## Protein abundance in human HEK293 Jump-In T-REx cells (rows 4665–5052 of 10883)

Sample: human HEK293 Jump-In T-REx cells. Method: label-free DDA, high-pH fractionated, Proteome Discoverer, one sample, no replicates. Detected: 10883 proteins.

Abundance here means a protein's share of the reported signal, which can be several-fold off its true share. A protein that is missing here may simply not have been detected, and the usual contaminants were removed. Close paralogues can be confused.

| rank | symbol | protein | share (ppm) |
| --- | --- | --- | --- |
| 4665 | ZDHHC5 | Palmitoyltransferase ZDHHC5 | 20 |
| 4666 | NR2F6 | Nuclear receptor subfamily 2 group F member 6 | 20 |
| 4667 | GOLGA7 | Golgin subfamily A member 7 | 20 |
| 4668 | PLCH1 | 1-phosphatidylinositol 4,5-bisphosphate phosphodiesterase eta-1 | 20 |
| 4669 | NRM | Nurim | 20 |
| 4670 | ERF | ETS domain-containing transcription factor ERF | 20 |
| 4671 | RIPK2 | Receptor-interacting serine/threonine-protein kinase 2 | 20 |
| 4672 | RAB31 | Ras-related protein Rab-31 | 20 |
| 4673 | WDFY3 | WD repeat and FYVE domain-containing protein 3 | 20 |
| 4674 | MRPL49 | Large ribosomal subunit protein mL49 | 20 |
| 4675 | ADGRG6 | Adhesion G-protein coupled receptor G6 | 20 |
| 4676 | ABCB6 | ATP-binding cassette sub-family B member 6 | 20 |
| 4677 | RTKN | Rhotekin | 20 |
| 4678 | RAB5A | Ras-related protein Rab-5A | 20 |
| 4679 | ERCC4 | DNA repair endonuclease XPF | 20 |
| 4680 | S100A6 | Protein S100-A6 | 20 |
| 4681 | ACTR5 | Actin-related protein 5 | 20 |
| 4682 | FMNL3 | Formin-like protein 3 | 20 |
| 4683 | GRB10 | Growth factor receptor-bound protein 10 | 20 |
| 4684 | DCAKD | Dephospho-CoA kinase domain-containing protein | 20 |
| 4685 | PHLDB1 | Pleckstrin homology-like domain family B member 1 | 20 |
| 4686 | PROCR | Endothelial protein C receptor | 20 |
| 4687 | OTUD5 | OTU domain-containing protein 5 | 20 |
| 4688 | COX20 | Cytochrome c oxidase assembly protein COX20, mitochondrial | 20 |
| 4689 | AP2S1 | AP-2 complex subunit sigma | 20 |
| 4690 | ZNF460 | Zinc finger protein 460 | 20 |
| 4691 | ICMT | Protein-S-isoprenylcysteine O-methyltransferase | 20 |
| 4692 | LSM14B | Protein LSM14 homolog B | 20 |
| 4693 | PKN3 | Serine/threonine-protein kinase N3 | 20 |
| 4694 | TAB2 | TGF-beta-activated kinase 1 and MAP3K7-binding protein 2 | 20 |
| 4695 | NHSL1 | NHS-like protein 1 | 20 |
| 4696 | VASP | Vasodilator-stimulated phosphoprotein | 20 |
| 4697 | NFYC | Nuclear transcription factor Y subunit gamma | 20 |
| 4698 | GEN1 | Flap endonuclease GEN homolog 1 | 20 |
| 4699 | ZC3H8 | Zinc finger CCCH domain-containing protein 8 | 20 |
| 4700 | CBX2 | Chromobox protein homolog 2 | 20 |
| 4701 | RAP1GAP2 | Rap1 GTPase-activating protein 2 | 20 |
| 4702 | GOLPH3L | Golgi phosphoprotein 3-like | 20 |
| 4703 | UAP1L1 | UDP-N-acetylhexosamine pyrophosphorylase-like protein 1 | 20 |
| 4704 | MARS2 | Methionine--tRNA ligase, mitochondrial | 20 |
| 4705 | INTS6 | Integrator complex subunit 6 | 20 |
| 4706 | HDAC6 | Protein deacetylase HDAC6 | 20 |
| 4707 | C1orf122 | Uncharacterized protein C1orf122 | 20 |
| 4708 | OTUD7B | OTU domain-containing protein 7B | 20 |
| 4709 | GPN1 | GPN-loop GTPase 1 | 20 |
| 4710 | PPM1E | Protein phosphatase 1E | 20 |
| 4711 | HTRA2 | Serine protease HTRA2, mitochondrial | 20 |
| 4712 | LYRM4 | LYR motif-containing protein 4 | 20 |
| 4713 | ARSA | Arylsulfatase A | 20 |
| 4714 | SALL2 | Sal-like protein 2 | 20 |
| 4715 | MNAT1 | CDK-activating kinase assembly factor MAT1 | 20 |
| 4716 | STX4 | Syntaxin-4 | 20 |
| 4717 | ZDHHC6 | Palmitoyltransferase ZDHHC6 | 20 |
| 4718 | PAPOLG | Poly(A) polymerase gamma | 20 |
| 4719 | MYO9A | Unconventional myosin-IXa | 20 |
| 4720 | UHRF2 | E3 ubiquitin-protein ligase UHRF2 | 19 |
| 4721 | NDUFA2 | NADH dehydrogenase [ubiquinone] 1 alpha subcomplex subunit 2 | 19 |
| 4722 | GINS3 | DNA replication complex GINS protein PSF3 | 19 |
| 4723 | MARCKSL1 | MARCKS-related protein | 19 |
| 4724 | ZNF316 | Zinc finger protein 316 | 19 |
| 4725 | KIRREL1 | Kin of IRRE-like protein 1 | 19 |
| 4726 | YIPF6 | Protein YIPF6 | 19 |
| 4727 | C1orf198 | Uncharacterized protein C1orf198 | 19 |
| 4728 | ZNF574 | Zinc finger protein 574 | 19 |
| 4729 | PIGK | GPI-anchor transamidase | 19 |
| 4730 | HSF1 | Heat shock factor protein 1 | 19 |
| 4731 | SINHCAF | SIN3-HDAC complex-associated factor | 19 |
| 4732 | HIF1AN | Hypoxia-inducible factor 1-alpha inhibitor | 19 |
| 4733 | AVL9 | Late secretory pathway protein AVL9 homolog | 19 |
| 4734 | ZBTB40 | Zinc finger and BTB domain-containing protein 40 | 19 |
| 4735 | ADAT2 | tRNA-specific adenosine deaminase 2 | 19 |
| 4736 | IFT172 | Intraflagellar transport protein 172 homolog | 19 |
| 4737 | EPHA7 | Ephrin type-A receptor 7 | 19 |
| 4738 | RFX5 | DNA-binding protein RFX5 | 19 |
| 4739 | TMEM131 | Transmembrane protein 131 | 19 |
| 4740 | TP53RK | EKC/KEOPS complex subunit TP53RK | 19 |
| 4741 | ESS2 | Splicing factor ESS-2 homolog | 19 |
| 4742 | BORCS6 | BLOC-1-related complex subunit 6 | 19 |
| 4743 | KCT2 | Keratinocyte-associated transmembrane protein 2 | 19 |
| 4744 | INSR | Insulin receptor | 19 |
| 4745 | ZBTB33 | Transcriptional regulator Kaiso | 19 |
| 4746 | BLOC1S3 | Biogenesis of lysosome-related organelles complex 1 subunit 3 | 19 |
| 4747 | POU2F1 | POU domain, class 2, transcription factor 1 | 19 |
| 4748 | SNAPC4 | snRNA-activating protein complex subunit 4 | 19 |
| 4749 | CLN6 | Ceroid-lipofuscinosis neuronal protein 6 | 19 |
| 4750 | MRPL14 | Large ribosomal subunit protein uL14m | 19 |
| 4751 | PTGR1 | Prostaglandin reductase 1 | 19 |
| 4752 | HOMER3 | Homer protein homolog 3 | 19 |
| 4753 | NBEAL1 | Neurobeachin-like protein 1 | 19 |
| 4754 | NRCAM | Neuronal cell adhesion molecule | 19 |
| 4755 | MAP4K3 | Mitogen-activated protein kinase kinase kinase kinase 3 | 19 |
| 4756 | TNRC6A | Trinucleotide repeat-containing gene 6A protein | 19 |
| 4757 | FOXO3 | Forkhead box protein O3 | 19 |
| 4758 | SOAT1 | Sterol O-acyltransferase 1 | 19 |
| 4759 | ZKSCAN8 | Zinc finger protein with KRAB and SCAN domains 8 | 19 |
| 4760 | TMCO6 | Transmembrane and coiled-coil domain-containing protein 6 | 19 |
| 4761 | FARS2 | Phenylalanine--tRNA ligase, mitochondrial | 19 |
| 4762 | NUDT16 | U8 snoRNA-decapping enzyme | 19 |
| 4763 | MAIP1 | m-AAA protease-interacting protein 1, mitochondrial | 19 |
| 4764 | DGLUCY | D-glutamate cyclase, mitochondrial | 19 |
| 4765 | LHPP | Phospholysine phosphohistidine inorganic pyrophosphate phosphatase | 19 |
| 4766 | ZNF579 | Zinc finger protein 579 | 19 |
| 4767 | ZNF512B | Zinc finger protein 512B | 19 |
| 4768 | C1D | Nuclear nucleic acid-binding protein C1D | 19 |
| 4769 | PRKRIP1 | PRKR-interacting protein 1 | 19 |
| 4770 | ZNF217 | Zinc finger protein 217 | 19 |
| 4771 | RGS10 | Regulator of G-protein signaling 10 | 19 |
| 4772 | NMNAT1 | Nicotinamide/nicotinic acid mononucleotide adenylyltransferase 1 | 19 |
| 4773 | MYL6B | Myosin light chain 6B | 19 |
| 4774 | AGPAT1 | 1-acyl-sn-glycerol-3-phosphate acyltransferase alpha | 19 |
| 4775 | RIGI | Antiviral innate immune response receptor RIG-I | 19 |
| 4776 | NEK4 | Serine/threonine-protein kinase Nek4 | 19 |
| 4777 | ARID3A | AT-rich interactive domain-containing protein 3A | 19 |
| 4778 | NSRP1 | Nuclear speckle splicing regulatory protein 1 | 19 |
| 4779 | GRIP1 | Glutamate receptor-interacting protein 1 | 19 |
| 4780 | DECR2 | Peroxisomal 2,4-dienoyl-CoA reductase [(3E)-enoyl-CoA-producing] | 19 |
| 4781 | ASAP2 | Arf-GAP with SH3 domain, ANK repeat and PH domain-containing protein 2 | 19 |
| 4782 | SEPHS2 | Selenide, water dikinase 2 | 19 |
| 4783 | STAG1 | Cohesin subunit SA-1 | 19 |
| 4784 | PARVA | Alpha-parvin | 19 |
| 4785 | GOLM2 | Protein GOLM2 | 19 |
| 4786 | PAFAH1B2 | Platelet-activating factor acetylhydrolase IB subunit alpha2 | 19 |
| 4787 | KCMF1 | E3 ubiquitin-protein ligase KCMF1 | 19 |
| 4788 | TBC1D10A | TBC1 domain family member 10A | 19 |
| 4789 | DNAJB6 | DnaJ homolog subfamily B member 6 | 19 |
| 4790 | CCM2 | Cerebral cavernous malformations 2 protein | 19 |
| 4791 | PATZ1 | POZ-, AT hook-, and zinc finger-containing protein 1 | 19 |
| 4792 | PAAF1 | Proteasomal ATPase-associated factor 1 | 19 |
| 4793 | SIRT5 | NAD-dependent protein deacylase sirtuin-5, mitochondrial | 19 |
| 4794 | SGSH | N-sulphoglucosamine sulphohydrolase | 19 |
| 4795 | DENND6A | Protein DENND6A | 19 |
| 4796 | PRKAR1B | cAMP-dependent protein kinase type I-beta regulatory subunit | 19 |
| 4797 | PARP14 | Protein mono-ADP-ribosyltransferase PARP14 | 19 |
| 4798 | JMY | Junction-mediating and -regulatory protein | 19 |
| 4799 | DECR1 | 2,4-dienoyl-CoA reductase [(3E)-enoyl-CoA-producing], mitochondrial | 19 |
| 4800 | MORF4L2 | Mortality factor 4-like protein 2 | 19 |
| 4801 | IMPACT | Protein IMPACT | 19 |
| 4802 | PRKAB1 | 5'-AMP-activated protein kinase subunit beta-1 | 19 |
| 4803 | COQ6 | Ubiquinone biosynthesis monooxygenase COQ6, mitochondrial | 19 |
| 4804 | KATNA1 | Katanin p60 ATPase-containing subunit A1 | 19 |
| 4805 | COMMD2 | COMM domain-containing protein 2 | 19 |
| 4806 | VPS8 | Vacuolar protein sorting-associated protein 8 homolog | 19 |
| 4807 | MIS18A | Protein Mis18-alpha | 19 |
| 4808 | SENP1 | Sentrin-specific protease 1 | 19 |
| 4809 | TMX2 | Thioredoxin-related transmembrane protein 2 | 19 |
| 4810 | TOMM5 | Mitochondrial import receptor subunit TOM5 homolog | 19 |
| 4811 | DDAH2 | Putative hydrolase DDAH2 | 19 |
| 4812 | MINDY3 | Ubiquitin carboxyl-terminal hydrolase MINDY-3 | 19 |
| 4813 | MRPL50 | Large ribosomal subunit protein mL50 | 19 |
| 4814 | STEEP1 | STING ER exit protein | 19 |
| 4815 | MAPK8 | Mitogen-activated protein kinase 8 | 19 |
| 4816 | SH3BGRL3 | SH3 domain-binding glutamic acid-rich-like protein 3 | 19 |
| 4817 | NPAT | Protein NPAT | 19 |
| 4818 | IPO13 | Importin-13 | 19 |
| 4819 | BARD1 | BRCA1-associated RING domain protein 1 | 19 |
| 4820 | THG1L | Probable tRNA(His) guanylyltransferase | 18 |
| 4821 | MTM1 | Myotubularin | 18 |
| 4822 | MAN2A2 | Alpha-mannosidase 2x | 18 |
| 4823 | KIF13A | Kinesin-like protein KIF13A | 18 |
| 4824 | RIPOR1 | Rho family-interacting cell polarization regulator 1 | 18 |
| 4825 | ALG9 | Alpha-1,2-mannosyltransferase ALG9 | 18 |
| 4826 | GINS1 | DNA replication complex GINS protein PSF1 | 18 |
| 4827 | C8orf33 | UPF0488 protein C8orf33 | 18 |
| 4828 | SNX18 | Sorting nexin-18 | 18 |
| 4829 | AKR1B10 | Aldo-keto reductase family 1 member B10 | 18 |
| 4830 | PDCD2 | Programmed cell death protein 2 | 18 |
| 4831 | STAM2 | Signal transducing adapter molecule 2 | 18 |
| 4832 | TSEN34 | tRNA-splicing endonuclease subunit Sen34 | 18 |
| 4833 | PKNOX1 | Homeobox protein PKNOX1 | 18 |
| 4834 | WDR89 | WD repeat-containing protein 89 | 18 |
| 4835 | KANK1 | KN motif and ankyrin repeat domain-containing protein 1 | 18 |
| 4836 | SLIT2 | Slit homolog 2 protein | 18 |
| 4837 | MTX3 | Metaxin-3 | 18 |
| 4838 | EYA3 | Protein phosphatase EYA3 | 18 |
| 4839 | SMURF2 | E3 ubiquitin-protein ligase SMURF2 | 18 |
| 4840 | RSL24D1 | Probable ribosome biogenesis protein RLP24 | 18 |
| 4841 | TWNK | Twinkle mtDNA helicase | 18 |
| 4842 | NAGA | Alpha-N-acetylgalactosaminidase | 18 |
| 4843 | TRIM5 | Tripartite motif-containing protein 5 | 18 |
| 4844 | CCDC127 | Coiled-coil domain-containing protein 127 | 18 |
| 4845 | RBM7 | RNA-binding protein 7 | 18 |
| 4846 | ATP6V0D1 | V-type proton ATPase subunit d 1 | 18 |
| 4847 | MINPP1 | Multiple inositol polyphosphate phosphatase 1 | 18 |
| 4848 | PPM1H | Protein phosphatase 1H | 18 |
| 4849 | RBP1 | Retinol-binding protein 1 | 18 |
| 4850 | MMAA | Methylmalonic aciduria type A protein, mitochondrial | 18 |
| 4851 | TAOK2 | Serine/threonine-protein kinase TAO2 | 18 |
| 4852 | WDSUB1 | WD repeat, SAM and U-box domain-containing protein 1 | 18 |
| 4853 | SMAD2 | Mothers against decapentaplegic homolog 2 | 18 |
| 4854 | PRR14L | Protein PRR14L | 18 |
| 4855 | INTS5 | Integrator complex subunit 5 | 18 |
| 4856 | FHIP2A | FHF complex subunit HOOK interacting protein 2A | 18 |
| 4857 | NOP10 | H/ACA ribonucleoprotein complex subunit 3 | 18 |
| 4858 | KIF3B | Kinesin-like protein KIF3B | 18 |
| 4859 | USP54 | Ubiquitin carboxyl-terminal hydrolase 54 | 18 |
| 4860 | LAMTOR5 | Ragulator complex protein LAMTOR5 | 18 |
| 4861 | IFRD2 | Interferon-related developmental regulator 2 | 18 |
| 4862 | HMCES | Abasic site processing protein HMCES | 18 |
| 4863 | PTAR1 | Protein prenyltransferase alpha subunit repeat-containing protein 1 | 18 |
| 4864 | GTPBP6 | Putative GTP-binding protein 6 | 18 |
| 4865 | ZNF136 | Zinc finger protein 136 | 18 |
| 4866 | NFKBIB | NF-kappa-B inhibitor beta | 18 |
| 4867 | OSBPL10 | Oxysterol-binding protein-related protein 10 | 18 |
| 4868 | GTPBP2 | GTP-binding protein 2 | 18 |
| 4869 | REEP3 | Receptor expression-enhancing protein 3 | 18 |
| 4870 | TIMM9 | Mitochondrial import inner membrane translocase subunit Tim9 | 18 |
| 4871 | PHF23 | PHD finger protein 23 | 18 |
| 4872 | COA6 | Cytochrome c oxidase assembly factor 6 homolog | 18 |
| 4873 | EPS8L2 | Epidermal growth factor receptor kinase substrate 8-like protein 2 | 18 |
| 4874 | MTO1 | 5-taurinomethyluridine-[tRNA] synthase subunit MTO1, mitochondrial | 18 |
| 4875 | CERS6 | Ceramide synthase 6 | 18 |
| 4876 | CUSTOS | Protein CUSTOS | 18 |
| 4877 | OBI1 | ORC ubiquitin ligase 1 | 18 |
| 4878 | CENPH | Centromere protein H | 18 |
| 4879 | CHKA | Choline kinase alpha | 18 |
| 4880 | TFCP2 | Alpha-globin transcription factor CP2 | 18 |
| 4881 | UBAP1 | Ubiquitin-associated protein 1 | 18 |
| 4882 | TXNDC16 | Thioredoxin domain-containing protein 16 | 18 |
| 4883 | YEATS2 | YEATS domain-containing protein 2 | 18 |
| 4884 | ITGA1 | Integrin alpha-1 | 18 |
| 4885 | MRPL51 | Large ribosomal subunit protein mL51 | 18 |
| 4886 | PCYT1A | Choline-phosphate cytidylyltransferase A | 18 |
| 4887 | KHDC4 | KH homology domain-containing protein 4 | 18 |
| 4888 | SHCBP1 | SHC SH2 domain-binding protein 1 | 18 |
| 4889 | PLCB4 | 1-phosphatidylinositol 4,5-bisphosphate phosphodiesterase beta-4 | 18 |
| 4890 | FAM32A | Protein FAM32A | 18 |
| 4891 | RNASEL | 2-5A-dependent ribonuclease | 18 |
| 4892 | HAUS2 | HAUS augmin-like complex subunit 2 | 18 |
| 4893 | TMED1 | Transmembrane emp24 domain-containing protein 1 | 18 |
| 4894 | ERLEC1 | Endoplasmic reticulum lectin 1 | 18 |
| 4895 | TYW1 | S-adenosyl-L-methionine-dependent tRNA 4-demethylwyosine synthase TYW1 | 18 |
| 4896 | CGNL1 | Cingulin-like protein 1 | 18 |
| 4897 | UXS1 | UDP-glucuronic acid decarboxylase 1 | 18 |
| 4898 | RINT1 | RAD50-interacting protein 1 | 18 |
| 4899 | PMS2 | Mismatch repair endonuclease PMS2 | 18 |
| 4900 | TGFBR1 | TGF-beta receptor type-1 | 18 |
| 4901 | C2CD2 | C2 domain-containing protein 2 | 18 |
| 4902 | MED13 | Mediator of RNA polymerase II transcription subunit 13 | 18 |
| 4903 | EMC9 | ER membrane protein complex subunit 9 | 18 |
| 4904 | NOM1 | Nucleolar MIF4G domain-containing protein 1 | 18 |
| 4905 | ADAM15 | Disintegrin and metalloproteinase domain-containing protein 15 | 18 |
| 4906 | MAP1LC3B | Microtubule-associated protein 1 light chain 3 beta | 18 |
| 4907 | AAGAB | Alpha- and gamma-adaptin-binding protein p34 | 18 |
| 4908 | TAOK3 | Serine/threonine-protein kinase TAO3 | 18 |
| 4909 | RTF2 | Replication termination factor 2 | 18 |
| 4910 | PHYH | Phytanoyl-CoA dioxygenase, peroxisomal | 18 |
| 4911 | RUFY3 | Protein RUFY3 | 18 |
| 4912 | LIN54 | Protein lin-54 homolog | 18 |
| 4913 | MTF1 | Metal regulatory transcription factor 1 | 18 |
| 4914 | BAG1 | BAG family molecular chaperone regulator 1 | 18 |
| 4915 | BAP1 | Ubiquitin carboxyl-terminal hydrolase BAP1 | 18 |
| 4916 | SASH1 | SAM and SH3 domain-containing protein 1 | 18 |
| 4917 | TRAPPC5 | Trafficking protein particle complex subunit 5 | 18 |
| 4918 | HPS3 | BLOC-2 complex member HPS3 | 18 |
| 4919 | TCHP | Trichoplein keratin filament-binding protein | 18 |
| 4920 | SNCA | Alpha-synuclein | 18 |
| 4921 | TTI1 | TELO2-interacting protein 1 homolog | 17 |
| 4922 | ZNF146 | Zinc finger protein OZF | 17 |
| 4923 | MRTFB | Myocardin-related transcription factor B | 17 |
| 4924 | NOP9 | Nucleolar protein 9 | 17 |
| 4925 | BCAP29 | B-cell receptor-associated protein 29 | 17 |
| 4926 | HSPA12A | Heat shock 70 kDa protein 12A | 17 |
| 4927 | ZNF609 | Zinc finger protein 609 | 17 |
| 4928 | HPCAL1 | Hippocalcin-like protein 1 | 17 |
| 4929 | MRS2 | Magnesium transporter MRS2 homolog, mitochondrial | 17 |
| 4930 | NDUFB6 | NADH dehydrogenase [ubiquinone] 1 beta subcomplex subunit 6 | 17 |
| 4931 | USP40 | Ubiquitin carboxyl-terminal hydrolase 40 | 17 |
| 4932 | GTF2E1 | General transcription factor IIE subunit 1 | 17 |
| 4933 | ACOT8 | Acyl-coenzyme A thioesterase 8 | 17 |
| 4934 | CDK17 | Cyclin-dependent kinase 17 | 17 |
| 4935 | C11orf68 | UPF0696 protein C11orf68 | 17 |
| 4936 | SNX15 | Sorting nexin-15 | 17 |
| 4937 | TREX1 | Three-prime repair exonuclease 1 | 17 |
| 4938 | PARP12 | Protein mono-ADP-ribosyltransferase PARP12 | 17 |
| 4939 | SLC33A1 | Acetyl-coenzyme A transporter 1 | 17 |
| 4940 | YTHDF1 | YTH domain-containing family protein 1 | 17 |
| 4941 | SLC7A1 | High affinity cationic amino acid transporter 1 | 17 |
| 4942 | ZFYVE1 | Zinc finger FYVE domain-containing protein 1 | 17 |
| 4943 | TAF8 | Transcription initiation factor TFIID subunit 8 | 17 |
| 4944 | CACUL1 | CDK2-associated and cullin domain-containing protein 1 | 17 |
| 4945 | HDAC7 | Histone deacetylase 7 | 17 |
| 4946 | STAT2 | Signal transducer and activator of transcription 2 | 17 |
| 4947 | PSD3 | PH and SEC7 domain-containing protein 3 | 17 |
| 4948 | MIDEAS | Mitotic deacetylase-associated SANT domain protein | 17 |
| 4949 | VKORC1L1 | Vitamin K epoxide reductase complex subunit 1-like protein 1 | 17 |
| 4950 | PHACTR2 | Phosphatase and actin regulator 2 | 17 |
| 4951 | DTNA | Dystrobrevin alpha | 17 |
| 4952 | SUDS3 | Sin3 histone deacetylase corepressor complex component SDS3 | 17 |
| 4953 | TJAP1 | Tight junction-associated protein 1 | 17 |
| 4954 | STX8 | Syntaxin-8 | 17 |
| 4955 | DPCD | Protein DPCD | 17 |
| 4956 | HYCC1 | Hyccin | 17 |
| 4957 | CDC25C | M-phase inducer phosphatase 3 | 17 |
| 4958 | DAAM1 | Disheveled-associated activator of morphogenesis 1 | 17 |
| 4959 | DYM | Dymeclin | 17 |
| 4960 | ARHGEF5 | Rho guanine nucleotide exchange factor 5 | 17 |
| 4961 | EOGT | EGF domain-specific O-linked N-acetylglucosamine transferase | 17 |
| 4962 | ALS2 | Alsin | 17 |
| 4963 | MTMR14 | Phosphatidylinositol-3,5-bisphosphate 3-phosphatase MTMR14 | 17 |
| 4964 | SKA3 | Spindle and kinetochore-associated protein 3 | 17 |
| 4965 | URGCP | Up-regulator of cell proliferation | 17 |
| 4966 | ARB2A | Cotranscriptional regulator ARB2A | 17 |
| 4967 | INTS9 | Integrator complex subunit 9 | 17 |
| 4968 | ZFAND5 | AN1-type zinc finger protein 5 | 17 |
| 4969 | PRORP | Mitochondrial ribonuclease P catalytic subunit | 17 |
| 4970 | CBLL1 | E3 ubiquitin-protein ligase Hakai | 17 |
| 4971 | VEZF1 | Vascular endothelial zinc finger 1 | 17 |
| 4972 | GIGYF1 | GRB10-interacting GYF protein 1 | 17 |
| 4973 | GGT1 | Glutathione hydrolase 1 proenzyme | 17 |
| 4974 | CSPG4 | Chondroitin sulfate proteoglycan 4 | 17 |
| 4975 | SLC1A4 | Neutral amino acid transporter A | 17 |
| 4976 | LRRC57 | Leucine-rich repeat-containing protein 57 | 17 |
| 4977 | MYBL2 | Myb-related protein B | 17 |
| 4978 | SLC30A9 | Proton-coupled zinc antiporter SLC30A9, mitochondrial | 17 |
| 4979 | CD320 | CD320 antigen | 17 |
| 4980 | ADORA2B | Adenosine receptor A2b | 17 |
| 4981 | TP53I11 | Tumor protein p53-inducible protein 11 | 17 |
| 4982 | YIPF3 | Protein YIPF3 | 17 |
| 4983 | IREB2 | Iron-responsive element-binding protein 2 | 17 |
| 4984 | RTN1 | Reticulon-1 | 17 |
| 4985 | SLC12A7 | Solute carrier family 12 member 7 | 17 |
| 4986 | MEGF8 | Multiple epidermal growth factor-like domains protein 8 | 17 |
| 4987 | GPN3 | GPN-loop GTPase 3 | 17 |
| 4988 | MIER1 | Mesoderm induction early response protein 1 | 17 |
| 4989 | SHANK2 | SH3 and multiple ankyrin repeat domains protein 2 | 17 |
| 4990 | USF2 | Upstream stimulatory factor 2 | 17 |
| 4991 | COX11 | Cytochrome c oxidase assembly protein COX11, mitochondrial | 17 |
| 4992 | ATXN3 | Ataxin-3 | 17 |
| 4993 | CASKIN2 | Caskin-2 | 17 |
| 4994 | FAS | Tumor necrosis factor receptor superfamily member 6 | 17 |
| 4995 | RLF | Zinc finger protein Rlf | 17 |
| 4996 | MRPS18C | Small ribosomal subunit protein bS18m | 17 |
| 4997 | CRAT | Carnitine O-acetyltransferase | 17 |
| 4998 | ALG1 | Chitobiosyldiphosphodolichol beta-mannosyltransferase | 17 |
| 4999 | FKBP14 | Peptidyl-prolyl cis-trans isomerase FKBP14 | 17 |
| 5000 | CISD3 | CDGSH iron-sulfur domain-containing protein 3, mitochondrial | 17 |
| 5001 | SH3BGRL | Adapter SH3BGRL | 17 |
| 5002 | DIPK2A | Divergent protein kinase domain 2A | 17 |
| 5003 | FAR2 | Fatty acyl-CoA reductase 2 | 17 |
| 5004 | SYNE1 | Nesprin-1 | 17 |
| 5005 | TTC33 | Tetratricopeptide repeat protein 33 | 17 |
| 5006 | BAD | Bcl2-associated agonist of cell death | 17 |
| 5007 | KIF18B | Kinesin-like protein KIF18B | 17 |
| 5008 | WDR73 | Integrator complex assembly factor WDR73 | 17 |
| 5009 | NDUFS6 | NADH dehydrogenase [ubiquinone] iron-sulfur protein 6, mitochondrial | 17 |
| 5010 | RUFY2 | RUN and FYVE domain-containing protein 2 | 17 |
| 5011 | KCTD3 | BTB/POZ domain-containing protein KCTD3 | 17 |
| 5012 | ZNF385A | Zinc finger protein 385A | 16 |
| 5013 | PKD2 | Polycystin-2 | 16 |
| 5014 | CPS1 | Carbamoyl-phosphate synthase [ammonia], mitochondrial | 16 |
| 5015 | TIMM8B | Mitochondrial import inner membrane translocase subunit Tim8 B | 16 |
| 5016 | N4BP1 | NEDD4-binding protein 1 | 16 |
| 5017 | PDZD11 | PDZ domain-containing protein 11 | 16 |
| 5018 | CDYL | Chromodomain Y-like protein | 16 |
| 5019 | C3 | Complement C3 | 16 |
| 5020 | SLC30A7 | Zinc transporter 7 | 16 |
| 5021 | GGA3 | ADP-ribosylation factor-binding protein GGA3 | 16 |
| 5022 | GDPGP1 | GDP-D-glucose phosphorylase 1 | 16 |
| 5023 | MAN1B1 | Endoplasmic reticulum mannosyl-oligosaccharide 1,2-alpha-mannosidase | 16 |
| 5024 | SNTB1 | Beta-1-syntrophin | 16 |
| 5025 | RASEF | Ras and EF-hand domain-containing protein | 16 |
| 5026 | EXTL2 | Exostosin-like 2 | 16 |
| 5027 | RPS6KB2 | Ribosomal protein S6 kinase beta-2 | 16 |
| 5028 | BDH2 | Dehydrogenase/reductase SDR family member 6 | 16 |
| 5029 | FKBP7 | Peptidyl-prolyl cis-trans isomerase FKBP7 | 16 |
| 5030 | AGPAT3 | 1-acyl-sn-glycerol-3-phosphate acyltransferase gamma | 16 |
| 5031 | SSH3 | Protein phosphatase Slingshot homolog 3 | 16 |
| 5032 | MRTFA | Myocardin-related transcription factor A | 16 |
| 5033 | DOCK6 | Dedicator of cytokinesis protein 6 | 16 |
| 5034 | F8A1 | 40-kDa huntingtin-associated protein | 16 |
| 5035 | FHDC1 | FH2 domain-containing protein 1 | 16 |
| 5036 | INTS2 | Integrator complex subunit 2 | 16 |
| 5037 | SYNJ2 | Synaptojanin-2 | 16 |
| 5038 | TTL | Tubulin--tyrosine ligase | 16 |
| 5039 | RAB3IP | Rab-3A-interacting protein | 16 |
| 5040 | ERO1B | ERO1-like protein beta | 16 |
| 5041 | CRADD | Death domain-containing protein CRADD | 16 |
| 5042 | SPTB | Spectrin beta chain, erythrocytic | 16 |
| 5043 | SNAP29 | Synaptosomal-associated protein 29 | 16 |
| 5044 | EPS8L1 | Epidermal growth factor receptor kinase substrate 8-like protein 1 | 16 |
| 5045 | SPG21 | Maspardin | 16 |
| 5046 | RSBN1 | Lysine-specific demethylase 9 | 16 |
| 5047 | DNMT3A | DNA (cytosine-5)-methyltransferase 3A | 16 |
| 5048 | RAVER2 | Ribonucleoprotein PTB-binding 2 | 16 |
| 5049 | POLR2I | DNA-directed RNA polymerase II subunit RPB9 | 16 |
| 5050 | WFS1 | Wolframin | 16 |
| 5051 | PPP1R12C | Protein phosphatase 1 regulatory subunit 12C | 16 |
| 5052 | RABL3 | Rab-like protein 3 | 16 |